COL4A1, Collagen type IV alpha 1 chain in Chlorocebus sabaeus

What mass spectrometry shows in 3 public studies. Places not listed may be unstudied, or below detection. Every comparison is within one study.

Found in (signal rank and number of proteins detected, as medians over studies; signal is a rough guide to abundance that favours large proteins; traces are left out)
* COS-7 cells: no. 2100 of 7900 (1 study)
* Vero E6 cells (Chlorocebus sabaeus with Severe acute respiratory syndrome coronavirus 2): no. 2900 of 5300 (2 studies, 1500 to 4300)
* Vero E6 cells: no. 3800 of 6100 (1 study)